Title: Homo sapiens CYSTM1, Cysteine-rich and transmembrane domain-containing protein 1

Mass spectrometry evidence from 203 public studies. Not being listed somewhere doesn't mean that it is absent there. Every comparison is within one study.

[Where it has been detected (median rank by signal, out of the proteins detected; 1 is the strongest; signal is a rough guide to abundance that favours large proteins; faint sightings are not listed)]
• intestinal organoid monolayers (Homo sapiens with microbial community) [#730 of 6300 (1 study)]
• SW1463 cells [#1100 of 8600 (1 study)]
• blood [#750 of 3400 (1 study)]
• urine [#630 of 1900 (6 studies, 320 to 1500)]
• blood neutrophils [#1000 of 4000 (6 studies, 600 to 2200)]
• MIA PaCa-2 cells [#1600 of 6800 (3 studies, 1000 to 3100)]
• PSN1 cells [#1800 of 8900 (1 study)]
• pancreatic islets [#1700 of 6900 (1 study)]
• colon goblet cells [#1700 of 6800 (1 study)]
• pancreas [#1700 of 6300 (2 studies, 1100 to 2300)]
• skeletal muscle [#1300 of 3000 (3 studies, 1200 to 1500)]
• colorectal adenoma [#1800 of 5200 (2 studies, 1500 to 2000)]
• monocyte-derived macrophages [#1900 of 5700 (3 studies, 1600 to 3300)]
• rectal cancer [#1600 of 4000 (1 study)]
• HT-29 cells [#2500 of 9100 (3 studies, 1800 to 5600)]
• melanoma cells [#2400 of 7400 (1 study)]
• vertebra [#2100 of 5700 (1 study)]
• EA.hy926 cells [#2600 of 7900 (2 studies, 1600 to 3600)]
• gingival fibroblasts (Homo sapiens with Human alphaherpesvirus 1) [#2100 of 5200 (1 study)]
• THP-1 macrophages [#2200 of 5600 (2 studies, 1300 to 3100)]
• T-REx-293 cells [#2800 of 8900 (1 study)]
• olfactory mucosa [#1700 of 3300 (1 study)]
• transplanted colon organoids [#2100 of 4700 (1 study)]
• heart [#2000 of 4300 (2 studies, 1500 to 2500)]
• Panc-1 cells [#2700 of 7500 (4 studies, 1800 to 4400)]
• colon organoids [#2700 of 7500 (1 study)]
• A549 cells [#2700 of 7400 (9 studies, middle half 1700 to 4100)]
• pelvis [#2300 of 5400 (1 study)]
• microglia [#2700 of 7200 (1 study)]
• exocrine pancreas [#2600 of 6700 (1 study)]
• H1299 cells [#2800 of 7500 (2 studies, 2000 to 3600)]
• temporal artery [#2100 of 4200 (1 study)]
• soleus muscle [#2500 of 5800 (1 study)]
• LX-2 cells [#2900 of 7300 (2 studies, 2500 to 3300)]
• kidney [#1900 of 3200 (1 study)]
• IMR-90 cells [#3000 of 7500 (1 study)]
• skull [#2500 of 5100 (1 study)]
• lung tumor [#2900 of 6800 (2 studies, 2000 to 3800)]
• SK-MEL-2 cells [#2900 of 6600 (1 study)]
• enteroids [#2900 of 6300 (1 study)]
• iPSC-derived cardiomyocytes [#3900 of 11000 (1 study)]
• occipital artery [#2400 of 4200 (1 study)]
• liver [#3000 of 6500 (2 studies, 2500 to 3500)]
• substantia nigra [#2700 of 5000 (2 studies, 1900 to 3400)]
• OE19 cells [#2200 of 3200 (1 study)]
• LS1034 cells [#3500 of 7900 (1 study)]
• HepG2 cells [#3600 of 8000 (6 studies, 2900 to 5100)]
• HCT116 cells [#3400 of 7200 (5 studies, 1500 to 7300)]
• K562 cells [#3300 of 7000 (7 studies, 2200 to 5700)]
• cerebral cortex [#3200 of 6100 (2 studies, 2600 to 3800)]
• left ventricle [#3300 of 6200 (3 studies, 2700 to 4000)]
• SW480 cells [#3700 of 7500 (4 studies, 2000 to 4000)]
• HEK293T cells [#4000 of 8600 (5 studies, 3500 to 6900)]
• endothelial colony forming cells [#3900 of 8300 (1 study)]
• HEK293 cells [#3700 of 7500 (6 studies, 1600 to 5700)]
• AGS cells [#3100 of 5300 (3 studies, 2700 to 3400)]
• Jurkat cells [#3800 of 7600 (4 studies, 3600 to 4300)]
• pelvis bone marrow [#3200 of 5500 (1 study)]
• MCF10A cells [#4000 of 8300 (2 studies, 3600 to 4400)]
• kidney cortex [#3500 of 6200 (1 study)]
• esophagus [#3500 of 5900 (2 studies, 2800 to 4200)]
• NCI-H2030 cells [#3600 of 6200 (1 study)]
• MDA-MB-231 cells [#3900 of 7000 (4 studies, 2300 to 6400)]
• HUVEC [#4400 of 8900 (2 studies, 3000 to 5900)]
• TT cells [#4300 of 8100 (1 study)]
• ovarian tumor [#4600 of 8900 (1 study)]
• A375 cells [#4400 of 8000 (3 studies, 4200 to 4800)]
• OVCAR-8 cells [#3900 of 6000 (1 study)]
• OV231 cells [#4300 of 7200 (1 study)]
• Huh7 cells [#5000 of 9800 (3 studies, 4300 to 5500)]
• vertebra bone marrow [#3700 of 5400 (1 study)]
• lung [#4700 of 8300 (2 studies, 2000 to 7300)]
• BE(2)-C cells [#4400 of 7400 (1 study)]
• MCF7 cells [#4500 of 7700 (4 studies, 2300 to 5100)]
• dermal fibroblasts [#4200 of 6400 (3 studies, 3000 to 4700)]
• kidney endothelial cells [#5000 of 8500 (1 study)]
• SK-MEL-28 cells [#5600 of 11000 (1 study)]
• iPSC-derived macrophages [#5200 of 9100 (1 study)]
• HEK293 Flp-In cells [#5100 of 8400 (1 study)]
• Ramos cells [#4600 of 6800 (1 study)]
• OVCAR-3 cells [#5200 of 8700 (2 studies, 4600 to 5800)]
• cardiac endothelial cells [#5100 of 8400 (1 study)]
• HAP1 cells [#5300 of 8500 (3 studies, 4100 to 6600)]
• COR-L24 cells [#5300 of 8500 (1 study)]
• Ewing sarcoma cells [#4900 of 7300 (1 study)]
• aortic endothelial cells [#5300 of 8600 (1 study)]
• GAMG cells [#4900 of 7400 (1 study)]
• CD4+ T cells [#5100 of 7700 (1 study)]
• lung endothelial cells [#5500 of 8500 (1 study)]
• HMy2.C1R cells [#5300 of 7700 (1 study)]
• kidney tubular epithelial cells [#5900 of 9200 (1 study)]
• brain endothelial cells [#5700 of 8500 (1 study)]
• induced pluripotent stem cells [#5500 of 8000 (3 studies, 3400 to 6300)]
• prostate cancer cells [#5800 of 8400 (2 studies, 4900 to 6600)]
• MDA-MB-468 cells [#6700 of 11000 (1 study)]
• LS180 cells [#7600 of 11000 (1 study)]

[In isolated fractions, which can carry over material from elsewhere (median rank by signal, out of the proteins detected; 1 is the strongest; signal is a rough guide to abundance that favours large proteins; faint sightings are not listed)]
• A549 cells, early endosomes (Homo sapiens with Influenza A virus) [#81 of 7400 (1 study)]
• A549 cells, late endosomes (Homo sapiens with Influenza A virus) [#83 of 7200 (1 study)]
• ARPE-19 cells, early endosomes [#59 of 2600 (1 study)]
• ARPE-19 cells, extracellular vesicles [#52 of 1700 (1 study)]
• ARPE-19 cells, late endosomes [#88 of 2400 (1 study)]
• amniotic fluid, extracellular vesicles [#260 of 4100 (2 studies, 190 to 330)]
• vascular smooth muscle cells, extracellular vesicles [#310 of 3900 (1 study)]
• urine, extracellular vesicles [#200 of 1600 (6 studies, 48 to 670)]
• C91/PL cells, virions (Homo sapiens with Human T-lymphotropic virus 1) [#410 of 2100 (1 study)]
• LoVo cells, extracellular vesicles [#400 of 2000 (1 study)]
• ascites, extracellular vesicles [#520 of 2900 (1 study)]
• HT-29 cells, extracellular vesicles [#650 of 2300 (1 study)]
• P493-6 cells, membranes [#720 of 2700 (1 study)]
• SW480 cells, culture medium [#1100 of 5100 (1 study)]

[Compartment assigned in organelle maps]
• plasma membrane [MRC-5 cells, A549 cells]

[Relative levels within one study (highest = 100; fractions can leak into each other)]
• pancreas cancer cell lines 100, large intestine cancer cell lines 82, ovary cancer cell lines 63, kidney cancer cell lines 59, down to haematopoietic and lymphoid cancer cell lines 17
• HBMEC/ciB cells plasma membrane 100, hCMEC/D3 cells plasma membrane 71, HBMEC/ciB cells crude membranes 54, hCMEC/D3 cells crude membranes 42
• BT-549 cells 100, HCC1937 cells 70, HCC70 cells 61, HCC1187 cells 53, down to SK-BR-3 cells 39
• T47D cells 100, HCC38 cells 65, CAL-51 cells 58, MCF7 cells 58, down to SUM149PT cells 44
• SK-MEL-1 cells 100, SK-MEL-3 cells 93, G-361 cells 68, SH-4 cells 61, down to RPMI-7951 cells 15
• CCRF-SB cells 100, COG-LL-356h cells 61, CCRF-HSB-2 cells 52, MOLT-3 cells 52, down to MHH-CALL-4 cells 12
• TT cells 100, COR-L24 cells 57, SU.86.86 cells 17, KYSE-270 cells 7
• SK-MEL-2 cells 100, K562 cells 79, NCI-H2030 cells 41, A431 cells 40, down to MCF7 cells 15
• fractions of MDA-MB-231 cells: small extracellular vesicles 100, blebbisomes 47, large extracellular vesicles 41, motile vesicles 18

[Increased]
• term vs second trimester gestation, in extracellular vesicles isolated from human amniotic fluid: 2.7× (n=6)
• differentiated cells vs stem cells, in differentiated epithelial cells of human colon organoids grown in vitro vs stem cells of human colon organoids grown in vitro: 2.1× (n=3)
• goblet cells vs stem cells, in goblet cells of human colon organoids grown in vitro vs stem cells of human colon organoids grown in vitro: 1.5× (n=3)
• Torin plus ATR inhibitor vs Torin alone, in cultured human cells (FamC set): 1.3× (n=4)
• Torin plus ATR inhibitor vs Torin alone, in cultured human cells (FamB set): 1.4× (n=4)
• conversion into adipocyte-like cells vs non-converted fibroblasts, in normal human dermal fibroblasts cultured in vitro: 2.2× (n=6)
• polychromatophilic stage vs late basophilic stage, in FACS-sorted erythroid cells from in vitro differentiation of human CD34+ hematopoietic stem and progenitor cells: 1.6× (n=4)
• orthochromatic stage vs polychromatophilic stage, in FACS-sorted erythroid cells from in vitro differentiation of human CD34+ hematopoietic stem and progenitor cells: 2.3× (n=4)
• MG132 vs DMSO in complete medium, in human HEK293T cells: 2.8× (n=4)
• MG132 vs DMSO in cysteine-free medium, in human HEK293T cells: 3.6× (n=4)
• Torin2 (24 h) vs DMSO, in human HMC3 microglial cells: 2.2× (n=3)
• replicative senescent vs proliferative, in NP-40-insoluble fraction of human IMR90 lung fibroblasts: quantified only in Senescent (n=4)
• replicative senescence vs proliferative, in human IMR90 lung fibroblasts: 1.5× (n=4)
• Ngn2-induced neurons (18 days) vs hiPSCs, in human hiPSC-derived Ngn2-induced neurons vs human hiPSCs: 12× (n=2)
• day 17 of differentiation vs day 0, in human induced pluripotent stem cells differentiated into keratinocytes in culture: 1.9× (n=5)
• erdafitinib-resistant vs parental, in human JMSU1 bladder cancer cells: 2.2× (n=3)
• MYLIP knockdown vs non-targeting control, in lysosomes isolated by Lyso-IP from human K562 CRISPRi cells (total lysosomal extract): 2.2× (n=3)
• imatinib-resistant ImR vs parental K562, both drug-free, in human K562 chronic myeloid leukemia cells and their imatinib-resistant derivative ImR: 1.3× (n=4)
• 100 nM CG-428 (2 h) vs DMSO, in human KM-12 colorectal cancer cells: 1.6× (n=3)
• 10 nM R1881 vs ethanol vehicle, in human LNCaP cells grown in charcoal-stripped serum medium: 1.7× (n=3)
• long-term estrogen deprivation vs parental regular medium, in human MCF7 breast cancer cells: 1.6× (n=3)
• RMC-7977 (168 h) vs DMSO, in human PANC-1 pancreatic cancer cells: 1.7× (n=3)
• 500 nM brequinar (7 days) vs DMSO, in human PaTu-8902 pancreatic cancer cells: 2× (n=3)
• 5 uM brequinar (7 days) vs DMSO, in human PaTu-8902 pancreatic cancer cells: 2× (n=3)
• signet ring carcinoma cells vs non-cancerous epithelial cells, in laser-microdissected cells from formalin-fixed prostate tissue of a patient with signet ring cell carcinoma: 1.8× (n=3)
• doxycycline-induced EWSR1-FLI1 knockdown vs untreated, in human RD-ES Ewing sarcoma cells with doxycycline-inducible EWSR1-FLI1 shRNA: 1.8× (n=3)
• differentiated vs undifferentiated, wild type, in human SH-SY5Y neuroblastoma cells: 3× (n=3)
• FT671 vs DMSO, undifferentiated, in human SH-SY5Y neuroblastoma cells: 3.3× (n=3)
• GPX1 shRNA knockdown vs non-targeting control shRNA, in human T-5H-FC#1 myxoid liposarcoma model cells transduced with lentiviral shRNA, grown as adherent monolayer cultures: 2.1× (n=3)
• temozolomide for 3 days vs untreated, in human U251 glioblastoma cells under continuous temozolomide treatment: 1.5× (n=5)
• temozolomide for 6 days vs untreated, in human U251 glioblastoma cells under continuous temozolomide treatment: 2× (n=5)
• temozolomide for 10 days vs untreated, in human U251 glioblastoma cells under continuous temozolomide treatment: 1.9× (n=5)
• TBXT-inhibiting DARPin D4 vs control DARPin E3_5, both with non-targeting sgRNA, in human UM-Chor1 chordoma cells expressing Cas9: 1.8× (n=3)
• reconditioning with whole blood vs decellularized, in tissue-engineered human veins: 1.4× (n=15)

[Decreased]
• 22Rv1 prostate cancer cells vs benign RWPE-1 cells, both in MEM, in human 22Rv1 prostate cancer cells vs human RWPE-1 benign prostate epithelial cells: 1.7× (n=3)
• adrenocortical tumour vs normal adrenal tissue, in adrenal gland tissue from children: 1.8× (n=32)
• STIL vs FOXJ1-negative epithelium, in laser-microdissected epithelial cells from human fallopian tube lesions and high-grade serous carcinoma: 1.7× (n=8)
• invasive carcinoma vs FOXJ1-negative epithelium, in laser-microdissected epithelial cells from human fallopian tube lesions and high-grade serous carcinoma: 2.9× (n=6)
• HSV-1 infection 36 h vs 0 h, in human gingival fibroblasts cultured in vitro: 2× (n=3)
• 50 µM mitragynine (24 h) vs DMSO vehicle, in human HT-29 colorectal adenocarcinoma cells: 1.7× (n=5)
• iPSC 201B7 vs parental dermal fibroblasts, in human induced pluripotent stem cells 201B7 vs human dermal fibroblasts HDF1388 in culture: 1.8× (n=3)
• lung tumor vs normal tumor-adjacent tissue, in lung tissue of non-small cell lung cancer patients: 1.8× (n=25)
• large cell neuroendocrine carcinoma vs adenocarcinoma, in early-stage non-small cell lung cancer tumours: 1.4× (n=10)
• 10 µM TCBPS vs DMSO (8 days), in in vitro differentiated human SGBS adipocytes: 1.7× (n=4)
• recipients 4 weeks after transplantation vs donors before transplantation, in urine of people in living kidney transplantation: 2.1× (n=23)

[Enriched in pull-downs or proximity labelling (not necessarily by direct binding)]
• nanoparticle set A enrichment vs no nanoparticles, in human cerebrospinal fluid peptides in the flow-through of mixed-mode anion exchange glycopeptide enrichment: quantified only in Nanoparticle A (n=2)
• EYA4-APEX vs cytosolic APEX, in APEX proximity-labelling streptavidin pull-downs from human HEK293 cells expressing mu-opioid receptor: 5.9× (n=3)
• alk-16 labelling vs DMSO, both hydroxylamine eluted, in click chemistry streptavidin pull-downs (hydroxylamine eluted) from human HEK293T cells: quantified only in alk-16 (n=3)
• lysosomal APEX2 (LAMP1) vs cytosolic APEX2 (NES), in streptavidin pull-downs of APEX2-biotinylated proteins from human HEK293T cells: 3.4× (n=3)
• late endosome/lysosome APEX2 (LAMTOR1) vs cytosolic APEX2 (NES), in streptavidin pull-downs of APEX2-biotinylated proteins from human HEK293T cells: 2.5× (n=3)
• 673A-Ald probe pull-down vs DMSO no-probe control, in streptavidin pull-downs from human cells with doxycycline-induced NRAS Q61R expression after 14 days of senescence induction: quantified only in 673A-Ald probe (n=4)
• 673A-MA probe pull-down vs DMSO no-probe control, in streptavidin pull-downs from human cells with doxycycline-induced NRAS Q61R expression after 14 days of senescence induction: quantified only in 673A-MA probe (n=4)
• HA-tagged wild-type ClC-5 pull-down vs control pull-down, in anti-HA pull-downs from human renal proximal tubule epithelial cells with CLCN5 deleted: 2.6× (n=3)

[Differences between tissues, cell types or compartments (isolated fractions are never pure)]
• isolated cerebral vessels vs bulk cortical tissue, in cortical brain tissue of healthy adult humans: 2.7× higher (n=4)
• FOXJ1-positive vs FOXJ1-negative epithelium, in laser-microdissected epithelial cells from human fallopian tube lesions and high-grade serous carcinoma: 1.8× higher (n=25)
• plasma membrane vs crude membrane in HBMEC/ciB cells, in Homo sapiens HBMEC/ciB cells: 1.8× higher (n=3)
• plasma membrane vs crude membrane in hCMEC/D3 cells, in Homo sapiens hCMEC/D3 cells: 1.6× higher (n=3)
• immortalized HCMEC/D3 cells vs primary HBMVEC, in Homo sapiens: 1.6× lower (n=3)
• 100,000 g pellet vs 10,000 g pellet, in extracellular vesicles from conditioned medium of human Jurkat cells: 2.7× higher (n=3)
• MoVes vs small EVs, in extracellular vesicles from human MDA-MB-231 breast cancer cells: 5.2× lower (n=3)
• nucleus vs cytosol, in human neural stem cells: 2.3× higher (n=4)
• ductal organoids vs exocrine tissue, in Homo sapiens: quantified only in Ductal organoids (n=2)
• islets vs exocrine tissue, non-pregnant, in Homo sapiens: 1.6× higher (n=6)
• small extracellular vesicles vs cell lysate, in human SW480 colorectal cancer cells: quantified only in SW480 sEV (n=3)
• whole adipose tissue vs stromal vascular fraction, in Homo sapiens: 2.2× higher (n=7)

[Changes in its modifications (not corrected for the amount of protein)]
• Y64 phosphorylation (Q9H1C7): pancreatic tumor vs non-tumor tissue, in human pancreatic tissue: 8.1× higher (n=15)